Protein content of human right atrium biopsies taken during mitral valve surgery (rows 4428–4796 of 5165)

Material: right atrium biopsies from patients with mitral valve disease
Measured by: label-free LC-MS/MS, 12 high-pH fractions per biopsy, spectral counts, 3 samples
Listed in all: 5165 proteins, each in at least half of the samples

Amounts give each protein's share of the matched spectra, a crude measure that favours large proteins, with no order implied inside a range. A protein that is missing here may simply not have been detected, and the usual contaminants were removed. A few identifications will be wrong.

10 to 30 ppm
Protein AAR2 homolog (AAR2) [Q9Y312]; ATP-binding cassette sub-family D member 1 (ABCD1) [P33897]; Adhesion G protein-coupled receptor F5 (ADGRF5) [Q8IZF2]; Alpha-hemoglobin-stabilizing protein (AHSP) [Q9NZD4]; Allograft inflammatory factor 1 (AIF1) [P55008]; Allograft inflammatory factor 1-like (AIF1L) [Q9BQI0]; Dolichyl-phosphate beta-glucosyltransferase (ALG5) [Q9Y673]; Alpha-1,2-mannosyltransferase ALG9 (ALG9) [Q9H6U8]; Alpha-protein kinase 2 (ALPK2) [Q86TB3]; Serine/threonine-protein phosphatase 6 regulatory ankyrin repeat subunit B (ANKRD44) [Q8N8A2]; Amyloid beta precursor protein binding family B member 1 (APBB1) [O00213]; Cotranscriptional regulator ARB2A (ARB2A) [Q8WUF8].
Arginine and glutamate-rich protein 1 (ARGLU1) [Q9NWB6]; Arylsulfatase A (ARSA) [P15289]; Cyclic AMP-dependent transcription factor ATF-7 (ATF7) [P17544]; Autophagy-related protein 9A (ATG9A) [Q7Z3C6]; V-type proton ATPase subunit F (ATP6V1F) [Q16864]; BH3-interacting domain death agonist (BID) [P55957]; Baculoviral IAP repeat-containing protein 2 (BIRC2) [Q13490]; UPF0235 protein C15orf40 (C15orf40) [Q8WUR7]; Cell adhesion molecule 4 (CADM4) [Q8NFZ8]; Guided entry of tail-anchored proteins factor CAMLG (CAMLG) [P49069]; Caspase-7 (CASP7) [P55210]; Coiled-coil domain-containing protein 134 (CCDC134) [Q9H6E4].
Chromosome alignment-maintaining phosphoprotein 1 (CHAMP1) [Q96JM3]; Choline/ethanolamine kinase (CHKB) [Q9Y259]; Protein capicua homolog (CIC) [Q96RK0]; Mast cell carboxypeptidase A (CPA3) [P15088]; Copine-5 (CPNE5) [Q9HCH3]; Cleavage and polyadenylation specificity factor subunit 2 (CPSF2) [Q9P2I0]; Cyclic AMP-responsive element-binding protein 1 (CREB1) [P16220]; Rootletin (CROCC) [Q5TZA2]; D-ribitol-5-phosphate cytidylyltransferase (CRPPA) [A4D126]; Cleavage stimulation factor subunit 1 (CSTF1) [Q05048]; Catenin delta-2 (CTNND2) [Q9UQB3]; CUE domain-containing protein 1 (CUEDC1) [Q9NWM3].
Copper homeostasis protein cutC homolog (CUTC) [Q9NTM9]; Cytochrome b-245 light chain (CYBA) [P13498]; ATP-dependent RNA helicase DDX24 (DDX24) [Q9GZR7]; ATP-dependent RNA helicase DDX3Y (DDX3Y) [O15523]; Disco-interacting protein 2 homolog A (DIP2A) [Q14689]; Disco-interacting protein 2 homolog B (DIP2B) [Q9P265]; DnaJ homolog subfamily B member 5 (DNAJB5) [O75953]; Protein Dok-7 (DOK7) [Q18PE1]; Protein EFR3 homolog A (EFR3A) [Q14156]; Etoposide-induced protein 2.4 homolog (EI24) [O14681]; Probable RNA-binding protein EIF1AD (EIF1AD) [Q8N9N8]; Eukaryotic translation initiation factor 4E-binding protein 1 (EIF4EBP1) [Q13541].
Eukaryotic translation initiation factor 5A-2 (EIF5A2) [Q9GZV4]; Endoplasmic reticulum-Golgi intermediate compartment protein 2 (ERGIC2) [Q96RQ1]; ERO1-like protein beta (ERO1B) [Q86YB8]; Protein phosphatase EYA4 (EYA4) [O95677]; FAST kinase domain-containing protein 2, mitochondrial (FASTKD2) [Q9NYY8]; F-BAR domain only protein 2 (FCHO2) [Q0JRZ9]; FHF complex subunit HOOK-interacting protein 2B (FHIP2B) [Q86V87]; N-acetylgalactosamine kinase (GALK2) [Q01415]; Neuromodulin (GAP43) [P17677]; Transcriptional repressor p66-beta (GATAD2B) [Q8WXI9]; Gap junction alpha-5 protein (GJA5) [P36382]; Glutaredoxin-2, mitochondrial (GLRX2) [Q9NS18].
Guanine nucleotide-binding protein subunit alpha-12 (GNA12) [Q03113]; G-protein coupled receptor family C group 5 member B (GPRC5B) [Q9NZH0]; Transcription initiation factor IIA subunit 2 (GTF2A2) [P52657]; General transcription factor IIF subunit 1 (GTF2F1) [P35269]; General transcription factor IIF subunit 2 (GTF2F2) [P13984]; Transcription factor IIIA (GTF3A) [Q92664]; 3-hydroxyanthranilate 3,4-dioxygenase (HAAO) [P46952]; Histone deacetylase 1 (HDAC1) [Q13547]; Histone deacetylase 4 (HDAC4) [P56524]; Protein deacetylase HDAC6 (HDAC6) [Q9UBN7]; Insulin-like growth factor 2 (IGF2) [P01344]; Immunoglobulin heavy variable 3-49 (IGHV3-49) [A0A0A0MS15].
Inositol-tetrakisphosphate 1-kinase (ITPK1) [Q13572]; Potassium channel subfamily K member 12 (KCNK12) [Q9HB15]; Kinase D-interacting substrate of 220 kDa (KIDINS220) [Q9ULH0]; Kinesin-like protein KIF14 (KIF14) [Q15058]; Lipid droplet assembly factor 1 (LDAF1) [Q96B96]; Lipoprotein lipase (LPL) [P06858]; Protein LSM14 homolog B (LSM14B) [Q9BX40]; MAP kinase-activating death domain protein (MADD) [Q8WXG6]; Mitogen-activated protein kinase kinase kinase 5 (MAP3K5) [Q99683]; Melanotransferrin (MELTF) [P08582]; N(6)-adenosine-methyltransferase catalytic subunit METTL3 (METTL3) [Q86U44]; Mitochondrial genome maintenance exonuclease 1 (MGME1) [Q9BQP7].
Target of rapamycin complex subunit LST8 (MLST8) [Q9BVC4]; MORC family CW-type zinc finger protein 3 (MORC3) [Q14149]; Mitochondrial amidoxime-reducing component 1 (MTARC1) [Q5VT66]; Phosphatidylinositol-3,5-bisphosphate 3-phosphatase MTMR14 (MTMR14) [Q8NCE2]; Metaxin-3 (MTX3) [Q5HYI7]; Matrix-remodeling-associated protein 5 (MXRA5) [Q9NR99]; Unconventional myosin-Va (MYO5A) [Q9Y4I1]; NEDD4-binding protein 1 (N4BP1) [O75113]; Alpha-N-acetylgalactosaminidase (NAGA) [P17050]; Nicotinamide/nicotinic acid mononucleotide adenylyltransferase 1 (NMNAT1) [Q9HAN9]; Glycylpeptide N-tetradecanoyltransferase 2 (NMT2) [O60551]; Nuclear receptor-binding protein 2 (NRBP2) [Q9NSY0].
Nucleoporin Nup43 (NUP43) [Q8NFH3]; ADP-ribose glycohydrolase OARD1 (OARD1) [Q9Y530]; Oxysterol-binding protein-related protein 2 (OSBPL2) [Q9H1P3]; Serine/threonine-protein kinase PAK 6 (PAK6) [Q9NQU5]; Poly(A) polymerase alpha (PAPOLA) [P51003]; Protocadherin beta-2 (PCDHB2) [Q9Y5E7]; Protein piccolo (PCLO) [Q9Y6V0]; Procollagen C-endopeptidase enhancer 2 (PCOLCE2) [Q9UKZ9]; p53 and DNA damage-regulated protein 1 (PDRG1) [Q9NUG6]; Peroxisomal ATPase PEX1 (PEX1) [O43933]; GPI inositol-deacylase (PGAP1) [Q75T13]; Phosphatidylinositol 4,5-bisphosphate 3-kinase catalytic subunit beta isoform (PIK3CB) [P42338].
Pleckstrin homology domain-containing family F member 1 (PLEKHF1) [Q96S99]; Peptidyl-prolyl cis-trans isomerase-like 4 (PPIL4) [Q8WUA2]; U4/U6 small nuclear ribonucleoprotein Prp4 (PRPF4) [O43172]; Phosphoribosyltransferase domain-containing protein 1 (PRTFDC1) [Q9NRG1]; Protein prune homolog 2 (PRUNE2) [Q8WUY3]; Receptor-type tyrosine-protein phosphatase gamma (PTPRG) [P23470]; Receptor-type tyrosine-protein phosphatase kappa (PTPRK) [Q15262]; Peptidyl-tRNA hydrolase (PTRH1) [Q86Y79]; Pseudouridylate synthase 1 homolog (PUS1) [Q9Y606]; Protein preY, mitochondrial (PYURF) [Q96I23]; Rab11 family-interacting protein 1 (RAB11FIP1) [Q6WKZ4]; Ras-related protein Rab-28 (RAB28) [P51157].
Ras-related protein Rab-33B (RAB33B) [Q9H082]; Rab-3A-interacting protein (RAB3IP) [Q96QF0]; RNA-binding protein 10 (RBM10) [P98175]; RNA-binding protein 15 (RBM15) [Q96T37]; Pre-mRNA-splicing factor RBM22 (RBM22) [Q9NW64]; Replication factor C subunit 3 (RFC3) [P40938]; Replication factor C subunit 4 (RFC4) [P35249]; RAB7A-interacting MON1-CCZ1 complex subunit 1 (RIMOC1) [A6NDU8]; Protein XRP2 (RP2) [O75695]; Protein S100-A12 (S100A12) [P80511]; 45 kDa calcium-binding protein (SDF4) [Q9BRK5]; Protein transport protein Sec24A (SEC24A) [O95486].
Nucleoporin SEH1 (SEH1L) [Q96EE3]; Selenoprotein S (SELENOS) [Q9BQE4]; Sentrin-specific protease 8 (SENP8) [Q96LD8]; Septin-4 (SEPTIN4) [O43236]; SH3 domain-binding protein 5-like (SH3BP5L) [Q7L8J4]; Solute carrier family 35 member F6 (SLC35F6) [Q8N357]; Solute carrier family 38 member 10 (SLC38A10) [Q9HBR0]; Sodium-dependent noradrenaline transporter (SLC6A2) [P23975]; Schlafen family member 5 (SLFN5) [Q08AF3]; Histone-lysine N-methyltransferase SMYD3 (SMYD3) [Q9H7B4]; Sorting nexin-14 (SNX14) [Q9Y5W7]; Son of sevenless homolog 1 (SOS1) [Q07889].
Signal peptidase complex subunit 3 (SPCS3) [P61009]; Serine palmitoyltransferase 1 (SPTLC1) [O15269]; Protein SSXT (SS18) [Q15532]; Stabilin-1 (STAB1) [Q9NY15]; Cohesin subunit SA-1 (STAG1) [Q8WVM7]; StAR-related lipid transfer protein 7, mitochondrial (STARD7) [Q9NQZ5]; Serine/threonine-protein kinase 25 (STK25) [O00506]; Dolichyl-diphosphooligosaccharide--protein glycosyltransferase subunit STT3A (STT3A) [P46977]; Syntaxin-11 (STX11) [O75558]; Small VCP/p97-interacting protein (SVIP) [Q8NHG7]; Tax1-binding protein 1 (TAX1BP1) [Q86VP1]; TBC domain-containing protein kinase-like protein (TBCK) [Q8TEA7].
Transcription elongation factor A protein-like 4 (TCEAL4) [Q96EI5]; Tyrosyl-DNA phosphodiesterase 2 (TDP2) [O95551]; Tudor domain-containing protein 7 (TDRD7) [Q8NHU6]; Mitochondrial import inner membrane translocase subunit Tim23 (TIMM23) [O14925]; Metalloproteinase inhibitor 3 (TIMP3) [P35625]; Transmembrane protein 192 (TMEM192) [Q8IY95]; Transmembrane protein 223 (TMEM223) [A0PJW6]; Mechanosensitive cation channel TMEM63B (TMEM63B) [Q5T3F8]; TRAF2 and NCK-interacting protein kinase (TNIK) [Q9UKE5]; Mitochondrial import receptor subunit TOM34 (TOMM34) [Q15785]; DNA topoisomerase 1 (TOP1) [P11387]; Torsin-1A (TOR1A) [O14656].
TPR and ankyrin repeat-containing protein 1 (TRANK1) [O15050]; Trafficking protein particle complex subunit 10 (TRAPPC10) [P48553]; Trafficking protein particle complex subunit 5 (TRAPPC5) [Q8IUR0]; Tripartite motif-containing protein 16 (TRIM16) [O95361]; tRNA (uracil-5-)-methyltransferase homolog B (TRMT2B) [Q96GJ1]; Mitochondrial tRNA-specific 2-thiouridylase 1 (TRMU) [O75648]; Gamma-tubulin complex component 3 (TUBGCP3) [Q96CW5]; Ubiquitin-associated protein 2 (UBAP2) [Q5T6F2]; Ubiquitin-conjugating enzyme E2 G1 (UBE2G1) [P62253]; Ubiquitin-conjugating enzyme E2 H (UBE2H) [P62256]; UBX domain-containing protein 2B (UBXN2B) [Q14CS0]; UBX domain-containing protein 7 (UBXN7) [O94888].
RING finger protein unkempt homolog (UNK) [Q9C0B0]; Guanine nucleotide exchange factor VAV2 (VAV2) [P52735]; Vam6/Vps39-like protein (VPS39) [Q96JC1]; Zinc finger C2HC domain-containing protein 1C (ZC2HC1C) [Q53FD0]; Protein zer-1 homolog (ZER1) [Q7Z7L7]; Zinc finger protein 714 (ZNF714) [Q96N38]; Zinc finger and SCAN domain-containing protein 18 (ZSCAN18) [Q8TBC5].

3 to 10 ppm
Beta-actin-like protein 2 (ACTBL2) [Q562R1]; Disintegrin and metalloproteinase domain-containing protein 15 (ADAM15) [Q13444]; ADAMTS-like protein 3 (ADAMTSL3) [P82987]; Adenylate cyclase type 9 (ADCY9) [O60503]; Actin filament-associated protein 1-like 1 (AFAP1L1) [Q8TED9]; Arf-GAP with GTPase, ANK repeat and PH domain-containing protein 3 (AGAP3) [Q96P47]; 1-acyl-sn-glycerol-3-phosphate acyltransferase beta (AGPAT2) [O15120]; Adenylate kinase isoenzyme 6 (AK6) [Q9Y3D8]; Alkaline phosphatase, tissue-nonspecific isozyme (ALPL) [P05186]; Rho guanine nucleotide exchange factor 15 (ARHGEF15) [O94989]; Arf-GAP with SH3 domain, ANK repeat and PH domain-containing protein 3 (ASAP3) [Q8TDY4]; Argininosuccinate lyase (ASL) [P04424]; Ubiquitin-like protein ATG12 (ATG12) [O94817]; Small ribosomal subunit protein mS38 (AURKAIP1) [Q9NWT8]; BPTF-associated chromatin complex component 1 (BACC1) [Q8IXM2].
Breast cancer anti-estrogen resistance protein 1 (BCAR1) [P56945]; Cholinesterase (BCHE) [P06276]; Bcl-2-like protein 2 (BCL2L2) [Q92843]; BLOC-1-related complex subunit 5 (BORCS5) [Q969J3]; Protein C19orf12 (C19orf12) [Q9NSK7]; Uncharacterized protein C7orf57 (C7orf57) [Q8NEG2]; UPF0488 protein C8orf33 (C8orf33) [Q9H7E9]; Leucine-rich repeat transmembrane protein CCDC168 (CCDC168) [Q8NDH2]; Coiled-coil domain-containing protein 73 (CCDC73) [Q6ZRK6]; CCN family member 2 (CCN2) [P29279]; CD2 antigen cytoplasmic tail-binding protein 2 (CD2BP2) [O95400]; CD99 antigen-like protein 2 (CD99L2) [Q8TCZ2]; Cyclin-dependent kinase 9 (CDK9) [P50750]; Chromodomain-helicase-DNA-binding protein 7 (CHD7) [Q9P2D1]; Cytosolic iron-sulfur assembly component 2B (CIAO2B) [Q9Y3D0].
CCR4-NOT transcription complex subunit 9 (CNOT9) [Q92600]; COMM domain-containing protein 10 (COMMD10) [Q9Y6G5]; Complexin-2 (CPLX2) [Q6PUV4]; Copine-2 (CPNE2) [Q96FN4]; Cleavage and polyadenylation specificity factor subunit 4 (CPSF4) [O95639]; CREB-regulated transcription coactivator 3 (CRTC3) [Q6UUV7]; Cleavage stimulation factor subunit 3 (CSTF3) [Q12996]; CBP80/20-dependent translation initiation factor (CTIF) [O43310]; CUE domain-containing protein 2 (CUEDC2) [Q9H467]; Ubiquitin carboxyl-terminal hydrolase CYLD (CYLD) [Q9NQC7]; Diacylglycerol lipase-alpha (DAGLA) [Q9Y4D2]; Sphingolipid delta(4)-desaturase DES1 (DEGS1) [O15121]; Pre-mRNA-splicing factor ATP-dependent RNA helicase PRP16 (DHX38) [Q92620]; GTP-binding protein Di-Ras1 (DIRAS1) [O95057]; Exosome complex exonuclease RRP44 (DIS3) [Q9Y2L1].
Segment polarity protein dishevelled homolog DVL-2 (DVL2) [O14641]; ETS-related transcription factor Elf-1 (ELF1) [P32519]; ER membrane protein complex subunit 6 (EMC6) [Q9BV81]; Echinoderm microtubule-associated protein-like 5 (EML5) [Q05BV3]; Nucleoside diphosphate phosphatase ENTPD5 (ENTPD5) [O75356]; Erbin (ERBIN) [Q96RT1]; Fructose-1,6-bisphosphatase 1 (FBP1) [P09467]; Peptidyl-prolyl cis-trans isomerase FKBP10 (FKBP10) [Q96AY3]; Vascular endothelial growth factor receptor 1 (FLT1) [P17948]; Protein furry homolog-like (FRYL) [O94915]; Plasma alpha-L-fucosidase (FUCA2) [Q9BTY2]; GTPase IMAP family member 5 (GIMAP5) [Q96F15]; Guanine nucleotide-binding protein G(I)/G(S)/G(O) subunit gamma-10 (GNG10) [P50151]; Golgin subfamily A member 7 (GOLGA7) [Q7Z5G4]; Transmembrane glycoprotein NMB (GPNMB) [Q14956].
GSK3B-interacting protein (GSKIP) [Q9P0R6]; Glutathione S-transferase Mu 5 (GSTM5) [P46439]; Histone deacetylase 5 (HDAC5) [Q9UQL6]; HLA class II histocompatibility antigen, DP beta 1 chain (HLA-DPB1) [P04440]; High mobility group protein HMG-I/HMG-Y (HMGA1) [P17096]; Protein Hook homolog 1 (HOOK1) [Q9UJC3]; Interferon-related developmental regulator 1 (IFRD1) [O00458]; Insulin-like growth factor 1 receptor (IGF1R) [P08069]; Immunoglobulin heavy variable 2-26 (IGHV2-26) [A0A0B4J1V2]; Interleukin-6 receptor subunit beta (IL6ST) [P40189]; Phosphatidylinositol 4,5-bisphosphate 5-phosphatase A (INPP5J) [Q15735]; Ubiquitin-like protein ISG15 (ISG15) [P05161]; Bifunctional arginine demethylase and lysyl-hydroxylase JMJD6 (JMJD6) [Q6NYC1]; Jupiter microtubule associated homolog 1 (JPT1) [Q9UK76]; Histone acetyltransferase KAT2A (KAT2A) [Q92830].
Uncharacterized protein KIAA1143 (KIAA1143) [Q96AT1]; La-related protein 4 (LARP4) [Q71RC2]; VIP36-like protein (LMAN2L) [Q9H0V9]; Tyrosine-protein kinase Lyn (LYN) [P07948]; Membrane-associated guanylate kinase, WW and PDZ domain-containing protein 1 (MAGI1) [Q96QZ7]; MAP7 domain-containing protein 3 (MAP7D3) [Q8IWC1]; Matrix Gla protein (MGP) [P08493]; [F-actin]-monooxygenase MICAL1 (MICAL1) [Q8TDZ2]; Mitochondrial dynamics protein MIEF1 (MIEF1) [Q9NQG6]; GATOR2 complex protein MIOS (MIOS) [Q9NXC5]; MORC family CW-type zinc finger protein 1 (MORC1) [Q86VD1]; NADH-ubiquinone oxidoreductase chain 5 (MT-ND5) [P03915]; Multivesicular body subunit 12A (MVB12A) [Q96EY5]; Unconventional myosin-Ia (MYO1A) [Q9UBC5]; H/ACA ribonucleoprotein complex non-core subunit NAF1 (NAF1) [Q96HR8].
Neurocalcin-delta (NCALD) [P61601]; Nuclear receptor coactivator 5 (NCOA5) [Q9HCD5]; Nuclear receptor corepressor 2 (NCOR2) [Q9Y618]; Nicastrin (NCSTN) [Q92542]; Serine/threonine-protein kinase Nek1 (NEK1) [Q96PY6]; Nuclear factor related to kappa-B-binding protein (NFRKB) [Q6P4R8]; Neugrin (NGRN) [Q9NPE2]; Nipped-B-like protein (NIPBL) [Q6KC79]; Neurogenic locus notch homolog protein 3 (NOTCH3) [Q9UM47]; Protein N-terminal asparagine amidohydrolase (NTAN1) [Q96AB6]; Out at first protein homolog (OAF) [Q86UD1]; 2'-5'-oligoadenylate synthase 3 (OAS3) [Q9Y6K5]; Osteomodulin (OMD) [Q99983]; Pantothenate kinase 2, mitochondrial (PANK2) [Q9BZ23]; Membrane progestin receptor epsilon (PAQR9) [Q6ZVX9].
Partitioning defective 3 homolog (PARD3) [Q8TEW0]; Protein mono-ADP-ribosyltransferase PARP14 (PARP14) [Q460N5]; Protocadherin-9 (PCDH9) [Q9HC56]; Pescadillo homolog (PES1) [O00541]; Phosphatase and actin regulator 2 (PHACTR2) [O75167]; PHD finger protein 6 (PHF6) [Q8IWS0]; Phosphorylase b kinase gamma catalytic chain, liver/testis isoform (PHKG2) [P15735]; PIH1 domain-containing protein 1 (PIH1D1) [Q9NWS0]; Phosphatidylinositol 4-phosphate 3-kinase C2 domain-containing subunit alpha (PIK3C2A) [O00443]; Phosphatidylserine decarboxylase proenzyme, mitochondrial (PISD) [Q9UG56]; Cytosolic phospholipase A2 (PLA2G4A) [P47712]; 1-phosphatidylinositol 4,5-bisphosphate phosphodiesterase delta-3 (PLCD3) [Q8N3E9]; 5'-3' exonuclease PLD3 (PLD3) [Q8IV08]; Pleckstrin homology domain-containing family A member 1 (PLEKHA1) [Q9HB21]; Patatin-like phospholipase domain-containing protein 4 (PNPLA4) [P41247].
Protein phosphatase 1 regulatory subunit 14A (PPP1R14A) [Q96A00]; Protein phosphatase 1 regulatory subunit 14B (PPP1R14B) [Q96C90]; Proteasome assembly chaperone 1 (PSMG1) [O95456]; Phosphatidylserine synthase 1 (PTDSS1) [P48651]; Ras-related protein Rab-3C (RAB3C) [Q96E17]; Ras-specific guanine nucleotide-releasing factor RalGPS2 (RALGPS2) [Q86X27]; Ras-like protein family member 12 (RASL12) [Q9NYN1]; RNA-binding protein 6 (RBM6) [P78332]; Protein RER1 (RER1) [O15258]; Reticulophagy regulator 1 (RETREG1) [Q9H6L5]; Eosinophil cationic protein (RNASE3) [P12724]; RING finger protein 11 (RNF11) [Q9Y3C5]; E3 ubiquitin-protein ligase RING2 (RNF2) [Q99496]; Renalase (RNLS) [Q5VYX0]; Roundabout homolog 1 (ROBO1) [Q9Y6N7].
Roundabout homolog 2 (ROBO2) [Q9HCK4]; Replication protein A 14 kDa subunit (RPA3) [P35244]; Ribosomal protein S6 kinase beta-2 (RPS6KB2) [Q9UBS0]; Sterile alpha motif domain-containing protein 9-like (SAMD9L) [Q8IVG5]; Syndecan-4 (SDC4) [P31431]; Protein SERAC1 (SERAC1) [Q96JX3]; Small glutamine-rich tetratricopeptide repeat-containing protein beta (SGTB) [Q96EQ0]; SH3 and PX domain-containing protein 2A (SH3PXD2A) [Q5TCZ1]; SH2 domain-containing adapter protein B (SHB) [Q15464]; Mitochondrial 2-oxodicarboxylate carrier (SLC25A21) [Q9BQT8]; Zinc transporter SLC39A7 (SLC39A7) [Q92504]; Amino acid transporter heavy chain SLC3A2 (SLC3A2) [P08195]; Choline transporter-like protein 1 (SLC44A1) [Q8WWI5]; SNW domain-containing protein 1 (SNW1) [Q13573]; Cytospin-A (SPECC1L) [Q69YQ0].
Signal recognition particle 19 kDa protein (SRP19) [P09132]; Translocon-associated protein subunit alpha (SSR1) [P43307]; FACT complex subunit SSRP1 (SSRP1) [Q08945]; Syntaxin-binding protein 2 (STXBP2) [Q15833]; Surfeit locus protein 6 (SURF6) [O75683]; Antigen peptide transporter 1 (TAP1) [Q03518]; Teneurin-2 (TENM2) [Q9NT68]; Thrombospondin type-1 domain-containing protein 7A (THSD7A) [Q9UPZ6]; Trinucleotide repeat-containing gene 6B protein (TNRC6B) [Q9UPQ9]; Target of EGR1 protein 1 (TOE1) [Q96GM8]; DNA topoisomerase 2-beta (TOP2B) [Q02880]; Trafficking protein particle complex subunit 2-like protein (TRAPPC2L) [Q9UL33]; Trafficking protein particle complex subunit 4 (TRAPPC4) [Q9Y296]; tRNA (guanine(26)-N(2))-dimethyltransferase (TRMT1) [Q9NXH9]; Tumor suppressor candidate 2 (TUSC2) [O75896].
Ubiquitin-ribosomal protein eL40 fusion protein (UBA52) [P62987]; UBAP1-MVB12-associated (UMA)-domain containing protein 1 (UMAD1) [C9J7I0]; Uracil phosphoribosyltransferase homolog (UPRT) [Q96BW1]; Ubiquinol-cytochrome-c reductase complex assembly factor 3 (UQCC3) [Q6UW78]; Up-regulator of cell proliferation (URGCP) [Q8TCY9]; Upstream stimulatory factor 2 (USF2) [Q15853]; Ubiquitin carboxyl-terminal hydrolase 13 (USP13) [Q92995]; Vitrin (VIT) [Q6UXI7]; Vacuolar ATPase assembly protein VMA12 (VMA12) [Q8N511]; V-type immunoglobulin domain-containing suppressor of T-cell activation (VSIR) [Q9H7M9]; WD repeat-containing protein 11 (WDR11) [Q9BZH6]; WD repeat-containing protein 5 (WDR5) [P61964]; DNA repair protein XRCC4 (XRCC4) [Q13426]; YY1-associated factor 2 (YAF2) [Q8IY57]; Zinc finger FYVE domain-containing protein 1 (ZFYVE1) [Q9HBF4].
Zinc finger MIZ domain-containing protein 1 (ZMIZ1) [Q9ULJ6]; Zinc finger protein 706 (ZNF706) [Q9Y5V0].